Title: Protein changes in TBC1D20-knockout versus wild-type human RPE1 cells

TBC1D20 is a GTPase-activating protein that switches off RAB18 and RAB1 at the endoplasmic reticulum, and its loss causes Warburg Micro syndrome. A CRISPR-generated TBC1D20-null clone of the retinal pigment epithelial line RPE1 was compared with two wild-type clones by label-free proteomics of whole-cell lysates.

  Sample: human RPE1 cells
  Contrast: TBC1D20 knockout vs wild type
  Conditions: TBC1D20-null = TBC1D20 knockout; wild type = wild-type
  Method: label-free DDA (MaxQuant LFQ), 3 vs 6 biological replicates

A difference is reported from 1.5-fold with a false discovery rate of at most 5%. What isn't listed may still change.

Of 2803 proteins compared, 5 were higher and 12 lower in “TBC1D20-null” than in “wild type”.

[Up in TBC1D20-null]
CRIP2 [P52943]: 5.2-fold; AKR1B1 [P15121]: 2-fold; GPNMB [Q14956]: 2-fold; H2AC21 [Q8IUE6]: 1.9-fold; CTSB [P07858]: 1.6-fold.

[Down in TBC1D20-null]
PC [P11498]: 4.2-fold; ACAA2 [P42765]: 3.3-fold; TES [Q9UGI8]: 2.9-fold; PTRH2 [Q9Y3E5]: 2.6-fold; ATG3 [Q9NT62]: 2.2-fold; FBLIM1 [Q8WUP2]: 2-fold; CACNA2D1 [P54289]: 1.8-fold; SFXN1 [Q9H9B4]: 1.7-fold; GPI [P06744]: 1.6-fold.
JPT1 [Q9UK76]: 1.6-fold; ECI2 [O75521]: 1.5-fold.

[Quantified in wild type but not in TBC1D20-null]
ANXA3 [P12429]: 5/6 replicates.

Several mitochondrial metabolic proteins are lower, including the enzymes pyruvate carboxylase, 3-ketoacyl-CoA thiolase (ACAA2) and enoyl-CoA delta isomerase 2, and the transporter sideroflexin-1. Cysteine-rich protein 2 (CRIP2) shows the largest increase. The knockout is a single clone, so some differences may reflect clonal variation.